Title: Proteins in laser-microdissected media layer of human atherosclerotic plaque [1-334 of 669]

Small areas of the medial layer, the smooth-muscle-rich middle wall of the artery, were cut by laser capture microdissection from fixed sections of a human atherosclerotic plaque. Matched areas came from consecutive sections, and their proteins were measured by label-free data-independent mass spectrometry. In diseased arteries the media beneath a plaque is often remodelled, with loss of smooth muscle cells and build-up of extracellular matrix.

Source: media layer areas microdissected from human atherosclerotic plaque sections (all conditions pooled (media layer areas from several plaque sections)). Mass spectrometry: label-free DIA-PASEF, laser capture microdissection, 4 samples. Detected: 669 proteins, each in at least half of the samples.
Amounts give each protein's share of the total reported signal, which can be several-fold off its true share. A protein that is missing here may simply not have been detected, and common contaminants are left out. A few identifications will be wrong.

Rank	Symbol	Protein name	Amount (ppm)	Detected in
1	HBB	Hemoglobin subunit beta	43000	4/4
2	LYZ	Lysozyme C	43000	4/4
3	APCS	Serum amyloid P-component	42000	4/4
4	POSTN	Periostin	38000	4/4
5	ALB	Albumin	33000	4/4
6	VIM	Vimentin	30000	4/4
7	HTRA1	Serine protease HTRA1	23000	4/4
8	COL8A1	Collagen alpha-1(VIII) chain	20000	4/4
9	COL6A3	Collagen alpha-3(VI) chain	19000	4/4
10	COL6A2	Collagen alpha-2(VI) chain	16000	4/4
11	BGN	Biglycan	15000	4/4
12	FN1	Fibronectin	15000	4/4
13	ACTB/ACTG1	Actin, cytoplasmic 1	14000	4/4
14	LUM	Lumican	13000	4/4
15	GAPDH	Glyceraldehyde-3-phosphate dehydrogenase	12000	4/4
16	SERPINA1	Alpha-1-antitrypsin	12000	4/4
17	CLU	Clusterin	12000	4/4
18	ACTA2/ACTG2/ACTC1/…	Actin, aortic smooth muscle	11000	4/4
19	TGFBI	Transforming growth factor-beta-induced protein ig-h3	10000	4/4
20	IGHG1	Immunoglobulin heavy constant gamma 1	10000	4/4
21	HBD/HBB	Hemoglobin subunit delta	9900	4/4
22	TUBA1A/TUBA1C	Tubulin alpha-1A chain	8800	3/4
23	TAGLN	Transgelin	8700	4/4
24	TNC	Tenascin	8700	4/4
25	H4C1	Histone H4	7700	4/4
26	MDH1	Malate dehydrogenase, cytoplasmic	7400	4/4
27	VTN	Vitronectin	7000	4/4
28	MFGE8	Lactadherin	6600	4/4
29	APOA1	Apolipoprotein A-I	6500	4/4
30	COL6A1	Collagen alpha-1(VI) chain	6100	4/4
31	ANXA2/ANXA2P2	Annexin A2	5600	4/4
32	COL14A1	Collagen alpha-1(XIV) chain	5600	4/4
33	FBN1	Fibrillin-1	5300	4/4
34	COL4A2	Collagen alpha-2(IV) chain	5100	4/4
35	GSN	Gelsolin	5100	4/4
36	FLNA	Filamin-A	5000	4/4
37	CTSD	Cathepsin D	5000	4/4
38	UBB/UBC/RPS27A/…	Polyubiquitin-B	4900	4/4
39	CFL1	Cofilin-1	4900	4/4
40	HBA1	Hemoglobin subunit alpha	4900	4/4
41	ANXA5	Annexin A5	4800	4/4
42	PFN1	Profilin-1	4600	4/4
43	PKM	Pyruvate kinase PKM	4500	4/4
44	IGKC	Immunoglobulin kappa constant	4300	4/4
45	TGM2	Protein-glutamine gamma-glutamyltransferase 2	4100	4/4
46	TXN	Thioredoxin	4100	4/4
47	TAGLN2	Transgelin-2	4000	4/4
48	RAB14	Ras-related protein Rab-14	4000	3/4
49	FHL1	Four and a half LIM domains protein 1	3800	4/4
50	MYH9	Myosin-9	3800	4/4
51	COL1A1	Collagen alpha-1(I) chain	3800	4/4
52	DPT	Dermatopontin	3500	4/4
53	COL21A1	Collagen alpha-1(XXI) chain	3500	4/4
54	LDHA	L-lactate dehydrogenase A chain	3500	4/4
55	JUP	Junction plakoglobin	3200	4/4
56	EFEMP1	EGF-containing fibulin-like extracellular matrix protein 1	3100	4/4
57	ANXA1	Annexin A1	3100	4/4
58	C9	Complement component C9	3000	4/4
59	LMNB1	Lamin-B1	2900	4/4
60	BLMH	Bleomycin hydrolase	2900	4/4
61	MYL12B/MYL12A	Myosin regulatory light chain 12B	2900	4/4
62	DSP	Desmoplakin	2800	4/4
63	PRDX1	Peroxiredoxin-1	2700	4/4
64	TF	Serotransferrin	2700	4/4
65	VCAN	Versican core protein	2700	4/4
66	COL15A1	Collagen alpha-1(XV) chain	2700	4/4
67	CSRP1	Cysteine and glycine-rich protein 1	2600	4/4
68	ENO1	Alpha-enolase	2600	4/4
69	AOC3	Amine oxidase [copper-containing] 3	2600	4/4
70	ALDOA	Fructose-bisphosphate aldolase A	2600	4/4
71	MYH11	Myosin-11	2600	4/4
72	PGK1	Phosphoglycerate kinase 1	2500	4/4
73	AZGP1	Zinc-alpha-2-glycoprotein	2500	4/4
74	DSTN	Destrin	2500	4/4
75	PRELP	Prolargin	2500	4/4
76	C3	Complement C3	2400	4/4
77	OGN	Mimecan	2400	4/4
78	HSPG2	Basement membrane-specific heparan sulfate proteoglycan core protein	2400	4/4
79	HP/HPR	Haptoglobin	2300	4/4
80	AEBP1	Adipocyte enhancer-binding protein 1	2300	4/4
81	ANPEP	Aminopeptidase N	2300	4/4
82	DCN	Decorin	2300	4/4
83	AHNAK	Neuroblast differentiation-associated protein AHNAK	2300	4/4
84	APOE	Apolipoprotein E	2200	4/4
85	ACTN1	Alpha-actinin-1	2200	4/4
86	THBS2	Thrombospondin-2	2200	4/4
87	PSMA4	Proteasome subunit alpha type-4	2100	4/4
88	TUBB/TUBB6/TUBB4B/…	Tubulin beta chain	2100	4/4
89	HSPA8	Heat shock cognate 71 kDa protein	2000	4/4
90	TPM4	Tropomyosin alpha-4 chain	2000	4/4
91	EMILIN1	EMILIN-1	1900	4/4
92	SERPINA3	Alpha-1-antichymotrypsin	1900	4/4
93	ARG1	Arginase-1	1900	4/4
94	COL12A1	Collagen alpha-1(XII) chain	1900	4/4
95	CSTB	Cystatin-B	1900	4/4
96	MYH10	Myosin-10	1800	4/4
97	SPP2	Secreted phosphoprotein 24	1800	4/4
98	MYL6	Myosin light polypeptide 6	1800	4/4
99	MMP12	Macrophage metalloelastase	1800	4/4
100	LMNA	Prelamin-A/C	1800	4/4
101	ACTN4	Alpha-actinin-4	1800	4/4
102	S100A8	Protein S100-A8	1800	4/4
103	VCL	Vinculin	1800	4/4
104	ARPC4	Actin-related protein 2/3 complex subunit 4	1700	4/4
105	ADH1B	All-trans-retinol dehydrogenase [NAD(+)] ADH1B	1700	4/4
106	PDIA3	Protein disulfide-isomerase A3	1700	4/4
107	S100A11	Protein S100-A11	1700	4/4
108	AMBP	Protein AMBP	1700	3/4
109	MYL9/MYL12B/MYL12A	Myosin regulatory light polypeptide 9	1600	3/4
110	FUCA1	Tissue alpha-L-fucosidase	1600	3/4
111	C1QC	Complement C1q subcomponent subunit C	1600	4/4
112	S100A9	Protein S100-A9	1600	4/4
113	ANXA6	Annexin A6	1600	4/4
114	CALD1	Caldesmon	1600	4/4
115	TIMP3	Metalloproteinase inhibitor 3	1600	4/4
116	ACTBL2/ACTB/ACTG1/…	Beta-actin-like protein 2	1600	4/4
117	EEF1A1/EEF1A1P5	Elongation factor 1-alpha 1	1500	4/4
118	ATP5F1A	ATP synthase F(1) complex subunit alpha, mitochondrial	1500	4/4
119	PPIA	Peptidyl-prolyl cis-trans isomerase A	1500	4/4
120	A2M	Alpha-2-macroglobulin	1500	4/4
121	LGALS1	Galectin-1	1400	4/4
122	MFAP2	Microfibrillar-associated protein 2	1400	4/4
123	FGA	Fibrinogen alpha chain	1400	4/4
124	HSPA1A/HSPA1B	Heat shock 70 kDa protein 1A	1400	4/4
125	AHCY	Adenosylhomocysteinase	1400	3/4
126	HSPA5	Endoplasmic reticulum chaperone BiP	1300	4/4
127	MGP	Matrix Gla protein	1300	4/4
128	CAP1	Adenylyl cyclase-associated protein 1	1300	4/4
129	H1-4/H1-2/H1-3	Histone H1.4	1300	3/4
130	SRPX	Sushi repeat-containing protein SRPX	1300	4/4
131	SOD2	Superoxide dismutase [Mn], mitochondrial	1300	4/4
132	ELN	Elastin	1200	4/4
133	FGG	Fibrinogen gamma chain	1200	4/4
134	GGCT	Gamma-glutamylcyclotransferase	1200	4/4
135	IGHM	Immunoglobulin heavy constant mu	1200	4/4
136	HPX	Hemopexin	1200	4/4
137	PLS3	Plastin-3	1200	4/4
138	C8B	Complement component C8 beta chain	1200	3/4
139	SERPINF1	Pigment epithelium-derived factor	1200	4/4
140	ECH1	Delta(3,5)-Delta(2,4)-dienoyl-CoA isomerase, mitochondrial	1100	3/4
141	GDI2	Rab GDP dissociation inhibitor beta	1100	4/4
142	HRG	Histidine-rich glycoprotein	1100	3/4
143	SRPX2	Sushi repeat-containing protein SRPX2	1100	4/4
144	GSTP1	Glutathione S-transferase P	1100	4/4
145	TLN1	Talin-1	1100	4/4
146	QPCT	Glutaminyl-peptide cyclotransferase	1100	4/4
147	ZG16B	Pancreatic adenocarcinoma up-regulated factor	1100	4/4
148	YWHAE	14-3-3 protein epsilon	1100	4/4
149	C1QTNF5	Complement C1q tumor necrosis factor-related protein 5	1100	4/4
150	PDLIM7	PDZ and LIM domain protein 7	1100	4/4
151	PLEC	Plectin	1000	4/4
152	TPM1	Tropomyosin alpha-1 chain	1000	4/4
153	FBLN5	Fibulin-5	1000	4/4
154	COL18A1	Collagen alpha-1(XVIII) chain	1000	4/4
155	CXCL12	Stromal cell-derived factor 1	1000	4/4
156	COL4A1	Collagen alpha-1(IV) chain	1000	4/4
157	HSP90B1	Endoplasmin	1000	4/4
158	THBS1	Thrombospondin-1	990	4/4
159	CPB2	Carboxypeptidase B2	960	4/4
160	PIGR	Polymeric immunoglobulin receptor	940	4/4
161	LGALS7	Galectin-7	920	4/4
162	CTSF	Cathepsin F	920	4/4
163	H2BC12/H2BC11/H2BC17/…	Histone H2B type 1-K	910	3/4
164	EEF2	Elongation factor 2	900	4/4
165	LASP1	LIM and SH3 domain protein 1	890	4/4
166	FLNC	Filamin-C	890	4/4
167	CALM1/CALM2/CALM3	Calmodulin-1	890	4/4
168	RPL4	Large ribosomal subunit protein uL4	890	4/4
169	EEF1G	Elongation factor 1-gamma	880	4/4
170	TPM2	Tropomyosin beta chain	870	4/4
171	DAD1	Dolichyl-diphosphooligosaccharide--protein glycosyltransferase subunit DAD1	870	4/4
172	HNRNPK	Heterogeneous nuclear ribonucleoprotein K	860	4/4
173	CDH13	Cadherin-13	860	4/4
174	RAP1B/RAP1A	Ras-related protein Rap-1b	860	4/4
175	ASPN	Asporin	850	4/4
176	STAB1	Stabilin-1	850	4/4
177	CLEC11A	C-type lectin domain family 11 member A	840	4/4
178	TUBA4A/TUBA1A/TUBA1C	Tubulin alpha-4A chain	830	4/4
179	RNH1	Ribonuclease inhibitor	830	4/4
180	CAT	Catalase	810	4/4
181	TUBB4B/TUBB4A	Tubulin beta-4B chain	810	4/4
182	CALR	Calreticulin	810	4/4
183	APOC1	Apolipoprotein C-I	810	4/4
184	PCBP1	Poly(rC)-binding protein 1	800	4/4
185	HLA-DRA	HLA class II histocompatibility antigen, DR alpha chain	800	4/4
186	CLTC	Clathrin heavy chain 1	790	4/4
187	ITIH1	Inter-alpha-trypsin inhibitor heavy chain H1	780	4/4
188	CLIC1	Chloride intracellular channel protein 1	770	4/4
189	ITIH4	Inter-alpha-trypsin inhibitor heavy chain H4	750	4/4
190	PLTP	Phospholipid transfer protein	750	4/4
191	CAPZB	F-actin-capping protein subunit beta	740	4/4
192	EHD2	EH domain-containing protein 2	740	4/4
193	ACTR3	Actin-related protein 3	730	4/4
194	SDR9C7	Short-chain dehydrogenase/reductase family 9C member 7	730	4/4
195	RPL6	Large ribosomal subunit protein eL6	730	4/4
196	PPIB	Peptidyl-prolyl cis-trans isomerase B	730	4/4
197	TPI1	Triosephosphate isomerase	730	4/4
198	F2	Prothrombin	720	3/4
199	CTSB	Cathepsin B	720	4/4
200	RRBP1	Ribosome-binding protein 1	720	4/4
201	TYMP	Thymidine phosphorylase	720	4/4
202	PDIA6	Protein disulfide-isomerase A6	710	4/4
203	HSP90AB1	Heat shock protein HSP 90-beta	710	4/4
204	RPL18	Large ribosomal subunit protein eL18	700	4/4
205	CAVIN1	Caveolae-associated protein 1	700	4/4
206	CAPG	Macrophage-capping protein	700	3/4
207	RPL7A	Large ribosomal subunit protein eL8	690	4/4
208	POF1B	Protein POF1B	690	4/4
209	RPLP0/RPLP0P6	Large ribosomal subunit protein uL10	690	4/4
210	WDR1	WD repeat-containing protein 1	680	3/4
211	CAPZA1	F-actin-capping protein subunit alpha-1	680	4/4
212	SORBS1	Sorbin and SH3 domain-containing protein 1	670	4/4
213	C1QB	Complement C1q subcomponent subunit B	660	3/4
214	NCCRP1	F-box only protein 50	660	4/4
215	CFH	Complement factor H	660	4/4
216	LAMC1	Laminin subunit gamma-1	660	4/4
217	SERPINH1	Serpin H1	650	4/4
218	RAB7A	Ras-related protein Rab-7a	650	4/4
219	ADAMTS4	A disintegrin and metalloproteinase with thrombospondin motifs 4	650	4/4
220	HSP90AA1	Heat shock protein HSP 90-alpha	650	4/4
221	RPS24	Small ribosomal subunit protein eS24	650	4/4
222	CFB	Complement factor B	640	4/4
223	LCP1	Plastin-2	640	4/4
224	GPI	Glucose-6-phosphate isomerase	630	3/4
225	RPL14	Large ribosomal subunit protein eL14	630	4/4
226	IGHA1	Immunoglobulin heavy constant alpha 1	630	4/4
227	TALDO1	Transaldolase	630	4/4
228	HAL	Histidine ammonia-lyase	630	4/4
229	CP	Ceruloplasmin	630	4/4
230	SERPINB6	Serpin B6	630	4/4
231	P4HB	Protein disulfide-isomerase	630	4/4
232	ATP5F1B	ATP synthase F(1) complex subunit beta, mitochondrial	620	4/4
233	MAP4	Microtubule-associated protein 4	620	4/4
234	FGB	Fibrinogen beta chain	620	4/4
235	HNRNPU	Heterogeneous nuclear ribonucleoprotein U	620	4/4
236	PALLD	Palladin	620	4/4
237	PLD3	5'-3' exonuclease PLD3	620	4/4
238	IQGAP1	Ras GTPase-activating-like protein IQGAP1	610	4/4
239	C4A/C4B	Complement C4-A	600	4/4
240	VAT1	Synaptic vesicle membrane protein VAT-1 homolog	600	4/4
241	LGALS3BP	Galectin-3-binding protein	600	4/4
242	COL1A2	Collagen alpha-2(I) chain	600	4/4
243	PSMA6	Proteasome subunit alpha type-6	590	4/4
244	PRDX6	Peroxiredoxin-6	590	4/4
245	ATP6V1H	V-type proton ATPase subunit H	580	2/4
246	RPS8	Small ribosomal subunit protein eS8	580	3/4
247	ME1	NADP-dependent malic enzyme	570	4/4
248	NID2	Nidogen-2	570	4/4
249	CLIC4	Chloride intracellular channel protein 4	570	4/4
250	CORO1C	Coronin-1C	570	3/4
251	YWHAZ	14-3-3 protein zeta/delta	570	4/4
252	LPP	Lipoma-preferred partner	570	4/4
253	BPIFA1	BPI fold-containing family A member 1	570	4/4
254	CNN1	Calponin-1	560	4/4
255	FMOD	Fibromodulin	560	4/4
256	ACTR2	Actin-related protein 2	560	4/4
257	ITIH2	Inter-alpha-trypsin inhibitor heavy chain H2	560	4/4
258	ITGB1	Integrin beta-1	560	3/4
259	HNRNPA1L3/HNRNPA1	Heterogeneous nuclear ribonucleoprotein A1-like 3	550	4/4
260	C8G	Complement component C8 gamma chain	550	3/4
261	SLC25A3	Solute carrier family 25 member 3	550	4/4
262	APOH	Beta-2-glycoprotein 1	540	4/4
263	DDOST	Dolichyl-diphosphooligosaccharide--protein glycosyltransferase 48 kDa subunit	540	4/4
264	APOA2	Apolipoprotein A-II	540	3/4
265	MSN	Moesin	530	4/4
266	CAPN1	Calpain-1 catalytic subunit	530	4/4
267	SERPINE2	Glia-derived nexin	530	4/4
268	MYO1E	Unconventional myosin-Ie	530	4/4
269	CTSA	Lysosomal protective protein	530	4/4
270	KNG1	Kininogen-1	520	4/4
271	SLC25A5	ADP/ATP translocase 2	520	4/4
272	AKR1A1	Aldo-keto reductase family 1 member A1	520	4/4
273	SERPING1	Plasma protease C1 inhibitor	520	4/4
274	LDHB	L-lactate dehydrogenase B chain	520	4/4
275	PSMA2	Proteasome subunit alpha type-2	510	4/4
276	VCP	Transitional endoplasmic reticulum ATPase	510	4/4
277	RPL7	Large ribosomal subunit protein uL30	510	4/4
278	CTSG	Cathepsin G	510	3/4
279	TCP1	T-complex protein 1 subunit alpha	510	4/4
280	MYO1C	Unconventional myosin-Ic	510	4/4
281	HSPA4	Heat shock 70 kDa protein 4	500	4/4
282	ASAH1	Acid ceramidase	500	4/4
283	LOXL1	Lysyl oxidase homolog 1	500	4/4
284	CBR1	Carbonyl reductase [NADPH] 1	500	4/4
285	HSPB1	Heat shock protein beta-1	500	4/4
286	PLBD1	Phospholipase B-like 1	490	4/4
287	LRRC17	Leucine-rich repeat-containing protein 17	490	4/4
288	LAMA4	Laminin subunit alpha-4	490	4/4
289	MYOF	Myoferlin	490	4/4
290	HNRNPD	Heterogeneous nuclear ribonucleoprotein D0	490	4/4
291	RPL22	Large ribosomal subunit protein eL22	480	4/4
292	VDAC1	Non-selective voltage-gated ion channel VDAC1	480	4/4
293	RPL11	Large ribosomal subunit protein uL5	480	4/4
294	FABP5	Fatty acid-binding protein 5	480	4/4
295	RPS3	Small ribosomal subunit protein uS3	480	4/4
296	SEPTIN2	Septin-2	480	4/4
297	CD44	CD44 antigen	480	3/4
298	MDH2	Malate dehydrogenase, mitochondrial	480	4/4
299	PHB1	Prohibitin 1	480	4/4
300	ALOXE3	Hydroperoxide isomerase ALOXE3	480	4/4
301	MYLK	Myosin light chain kinase, smooth muscle	480	4/4
302	THY1	Thy-1 membrane glycoprotein	470	4/4
303	PRDX3	Thioredoxin-dependent peroxide reductase, mitochondrial	470	4/4
304	KCTD12	BTB/POZ domain-containing protein KCTD12	470	4/4
305	S100A16	Protein S100-A16	470	3/4
306	SPTAN1	Spectrin alpha chain, non-erythrocytic 1	470	4/4
307	IDE	Insulin-degrading enzyme	470	4/4
308	PNP	Purine nucleoside phosphorylase	460	4/4
309	HNRNPC	Heterogeneous nuclear ribonucleoproteins C1/C2	460	4/4
310	PSMB5	Proteasome subunit beta type-5	460	4/4
311	LAMA5	Laminin subunit alpha-5	460	4/4
312	C5	Complement C5	460	4/4
313	ANXA4	Annexin A4	460	4/4
314	RPS16	Small ribosomal subunit protein uS9	460	3/4
315	LTBP1	Latent-transforming growth factor beta-binding protein 1	460	4/4
316	PSMA5	Proteasome subunit alpha type-5	460	4/4
317	FLNB	Filamin-B	450	4/4
318	IL4I1	L-amino-acid oxidase	450	4/4
319	CS	Citrate synthase, mitochondrial	450	4/4
320	UBA1	Ubiquitin-like modifier-activating enzyme 1	450	4/4
321	TMED10	Transmembrane emp24 domain-containing protein 10	450	4/4
322	DDX39B/DDX39A	Spliceosome RNA helicase DDX39B	450	4/4
323	XRCC6	X-ray repair cross-complementing protein 6	450	3/4
324	APOB	Apolipoprotein B-100	450	4/4
325	CCT4	T-complex protein 1 subunit delta	450	4/4
326	LPA	Apolipoprotein(a)	440	3/4
327	S100A10	Protein S100-A10	440	3/4
328	LTF	Lactotransferrin	440	4/4
329	ALDH2	Aldehyde dehydrogenase, mitochondrial	440	4/4
330	SERPINB5	Serpin B5	440	4/4
331	APOA4	Apolipoprotein A-IV	440	4/4
332	NME2	Nucleoside diphosphate kinase B	440	4/4
333	C4BPA	C4b-binding protein alpha chain	430	4/4
334	F13A1	Coagulation factor XIII A chain	430	4/4

Extracellular matrix proteins are prominent, including periostin, collagens VI and VIII, biglycan, lumican and fibronectin. Smooth muscle markers such as smooth muscle actin and transgelin are present but rank lower. Hemoglobin, lysozyme, serum amyloid P, albumin and immunoglobulins rank above them, reflecting blood, plasma and macrophage proteins, so the microdissected media areas are not purely smooth muscle. Lysozyme and cathepsin D point to macrophages within the diseased wall.